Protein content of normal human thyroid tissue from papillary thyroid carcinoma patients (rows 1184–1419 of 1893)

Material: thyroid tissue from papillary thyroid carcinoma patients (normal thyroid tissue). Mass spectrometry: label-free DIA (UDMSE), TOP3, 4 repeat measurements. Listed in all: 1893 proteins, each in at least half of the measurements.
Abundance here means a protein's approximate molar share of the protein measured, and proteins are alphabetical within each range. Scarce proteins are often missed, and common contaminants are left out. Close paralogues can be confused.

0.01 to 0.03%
symbol,accession
ABCA12,Q86UK0
ACADS,P16219
ACOT13,Q9NPJ3
ACOT2,P49753
ACTR1B,P42025
ADK,P55263
ADRM1,Q16186
AHCYL1,O43865
AHCYL2,Q96HN2
AKR1C3,P42330
ALDH4A1,P30038
AP2A1,O95782
AP2B1,P63010
AP2M1,Q96CW1
APOO,Q9BUR5
ARL8A,Q96BM9
ATL3,Q6DD88
ATP6V1G1,O75348
AZU1,P20160
BCAP31,P51572
BCKDHA,P12694
BCOR,Q6W2J9
BDH1,Q02338
BLMH,Q13867
BUB3,O43684
C1S,P09871
C5,P01031
C8G,P07360
CACNA2D1,P54289
CARHSP1,Q9Y2V2
CBX1,P83916
CBX5,P45973
CCAR2,Q8N163
CD5L,O43866
CD81,P60033
CETN2,P41208
CFHR2,P36980
CHTOP,Q9Y3Y2
CKAP4,Q07065
CNP,P09543
COL5A1,P20908
COPB1,P53618
COPS4,Q9BT78
CORO1B,Q9BR76
CSRP2,Q16527
CST6,Q15828
CTBP1,Q13363
CTSA,P10619
CTSH,P09668
CYB5R1,Q9UHQ9
DBT,P11182
DDX19A,Q9NUU7
DDX39A,O00148
DDX6,P26196
DHX15,O43143
DNAH17,Q9UFH2
DNAJA1,P31689
DNAJA2,O60884
DNAJC3,Q13217
DNAJC8,O75937
DNM2,P50570
DNPEP,Q9ULA0
DPP3,Q9NY33
DUT,P33316
DYNC1I2,Q13409
EFEMP2,O95967
EFHD2,Q96C19
EIF2S1,P05198
EIF2S3,P41091
EIF3F,O00303
EIF3H,O15372
EIF3I,Q13347
EIF4E,P06730
ELOB,Q15370
ENOPH1,Q9UHY7
ESYT1,Q9BSJ8
FAH,P16930
FAHD2A,Q96GK7
FAM120A,Q9NZB2
FAM162A,Q96A26
FAM98B,Q52LJ0
FARSA,Q9Y285
FHL2,Q14192
FKBP5,Q13451
FMOD,Q06828
FRYL,O94915
GAR1,Q9NY12
GBA1,P04062
GBE1,Q04446
GET3,O43681
GLA,P06280
GLB1,P16278
GNAI2,P04899
GPD2,P43304
GPRC5A,Q8NFJ5
GRB2,P62993
GSTT1,P30711
H2BC1,Q96A08
HACD3,Q9P035
HDHD2,Q9H0R4
HNRNPCL1,O60812
IARS2,Q9NSE4
IDH3A,P50213
IDH3B,O43837
IFI16,Q16666
IGHV3-15,A0A0B4J1V0
IGHV3-43D,P0DP04
IGHV3-72,A0A0B4J1Y9
IMPA1,P29218
IPO5,O00410
ITPA,Q9BY32
ITPR3,Q14573
KLKB1,P03952
LARS1,Q9P2J5
LCN2,P80188
LMAN1,P49257
LMAN2,Q12907
LRG1,P02750
LRRC47,Q8N1G4
LSM3,P62310
LSM8,O95777
LUC7L2,Q9Y383
LYPLA1,O75608
MAOB,P27338
MCTS1,Q9ULC4
ME2,P23368
MOGS,Q13724
MPST,P25325
MTAP,Q13126
MTCL1,Q9Y4B5
MYH10,P35580
MYH15,Q9Y2K3
MYH4,Q9Y623
NAGK,Q9UJ70
NAMPT,P43490
NAP1L4,Q99733
NDUFA5,Q16718
NDUFS2,O75306
NDUFS7,O75251
NDUFV2,P19404
NHERF1,O14745
NIPSNAP3A,Q9UFN0
NIT1,Q86X76
NMT1,P30419
NNT,Q13423
NOP58,Q9Y2X3
NQO1,P15559
NSF,P46459
NUCB1,Q02818
NUDT4B,A0A024RBG1
OPA1,O60313
OSTF1,Q92882
PABPN1,Q86U42
PAK2,Q13177
PALLD,Q8WX93
PBXIP1,Q96AQ6
PCBP3,P57721
PCNA,P12004
PEPD,P12955
PFKM,P08237
PGAM2,P15259
PGLYRP2,Q96PD5
PGRMC2,O15173
PHYHD1,Q5SRE7
PIK3CG,P48736
PITHD1,Q9GZP4
PITPNA,Q00169
PML,P29590
POTEI,P0CG38
PPP2R2D,Q66LE6
PPP5C,P53041
PREP,P48147
PROS1,P07225
PSMB10,P40306
PSMB7,Q99436
PSMC2,P35998
PSMD1,Q99460
PSMD13,Q9UNM6
PSMD2,Q13200
PSMD3,O43242
PYCARD,Q9ULZ3
QNG1,Q5T6V5
RAB7A,P51149
RAD23A,P54725
RCN1,Q15293
RPA1,P27694
RPL26L1,Q9UNX3
RPS27L,Q71UM5
RPS6KA3,P51812
SAE1,Q9UBE0
SARNP,P82979
SBDS,Q9Y3A5
SBSPON,Q8IVN8
SCFD1,Q8WVM8
SCRN1,Q12765
SDSL,Q96GA7
SEC31A,O94979
SEC61B,P60468
SEPHS1,P49903
SEPTIN8,Q92599
SF1,Q15637
SF3A1,Q15459
SF3B5,Q9BWJ5
SLC25A4,P12235
SNRNP70,P08621
SNRPA,P09012
SNX3,O60493
SNX6,Q9UNH7
STRAP,Q9Y3F4
TBCB,Q99426
TGFB1I1,O43294
TMED9,Q9BVK6
TOMM22,Q9NS69
TOMM40,O96008
TOMM70,O94826
TPD52L2,O43399
TRIM25,Q14258
TSN,Q15631
TUBB3,Q13509
U2AF1,Q01081
UBE2I,P63279
UBE2M,P61081
UCHL1,P09936
UQCRQ,O14949
USO1,O60763
USP7,Q93009
VCAN,P13611
VPS26A,O75436
VPS4B,O75351
ZCCHC12,Q6PEW1

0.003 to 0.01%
gene,protein_id
HSPH1,Q92598
PURB,Q96QR8
PYGL,P06737
SAP18,O00422
SGTA,O43765
XPNPEP1,Q9NQW7